Sphingomyelin species in the spinal cord of female C57BL/6J mice fed a low-fat diet

Spinal cord tissue was taken from adult female C57BL/6J mice kept on a low-fat diet, the reference group in a study comparing low-fat, high-fat, high-fat high-sucrose and ketogenic diets for their effects on myelin lipids. The wider project examines myelin repair after contusion-compression injury of the lumbosacral cord, and the description does not make clear whether these animals were injured. Sphingomyelin is a phosphosphingolipid made of a sphingoid base, an N-linked fatty acyl chain and a phosphocholine head group, and it is a notable component of myelin membranes. Species in this targeted panel appear to be named by their N-acyl chain.

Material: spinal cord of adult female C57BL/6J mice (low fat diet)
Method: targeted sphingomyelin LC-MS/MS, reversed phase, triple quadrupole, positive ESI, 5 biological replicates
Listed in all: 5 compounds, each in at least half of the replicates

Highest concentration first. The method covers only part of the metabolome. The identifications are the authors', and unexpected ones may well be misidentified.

SM 24:1;O2
SM 18:0;O2
SM 24:0;O2
SM with a 16:0 acyl chain
SM 18:1;O2

The species with a 24:1 chain, most likely nervonic acid, ranks first, followed by the 18:0 species, with 24:0 lower; very long acyl chains of this kind are characteristic of myelin sphingolipids. The panel measures only a handful of species, so the ranking describes the measured set and not the full sphingomyelin pool.